# VIT_10s0116g00560 – Tyrosinase copper-binding domain-containing protein, Vitis vinifera

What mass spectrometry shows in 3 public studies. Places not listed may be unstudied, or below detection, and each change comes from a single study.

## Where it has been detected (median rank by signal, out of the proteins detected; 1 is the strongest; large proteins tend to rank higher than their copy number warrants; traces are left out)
• leaf petiole (Vitis vinifera with Grapevine red blotch virus)	rank 60 of 4000 (1 study)
• berry mesocarp	rank 38 of 1400 (1 study)
• leaf petiole	rank 100 of 3900 (1 study)
• berry skin (Vitis vinifera with Vitis berlandieri with Vitis riparia)	rank 300 of 1000 (1 study)
• leaf (Vitis vinifera with Grapevine red blotch virus)	rank 1000 of 3000 (1 study)
• young leaf	rank 1000 of 2400 (1 study)
• young leaf (Vitis vinifera with Grapevine red blotch virus)	rank 1100 of 2400 (1 study)
• leaf	rank 1900 of 2900 (1 study)

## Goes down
• berry mesocarp of Niagara Rosada grapevine | veraison vs pre-veraison | 5.2× (n=3)
• berry mesocarp of Niagara Rosada grapevine | post-veraison vs pre-veraison | 27× (n=3)
• berry mesocarp of Niagara Rosada grapevine | post-veraison vs veraison | 5.1× (n=3)